## RPL13A, Large ribosomal subunit protein uL13 in Macaca fascicularis

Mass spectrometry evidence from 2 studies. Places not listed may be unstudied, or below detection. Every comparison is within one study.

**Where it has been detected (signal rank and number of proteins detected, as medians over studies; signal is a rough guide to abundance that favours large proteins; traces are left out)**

- liver  #910 of 4300 (1 study)
- cerebral cortex  #2400 of 5300 (1 study)
- spinal cord  #2800 of 5200 (1 study)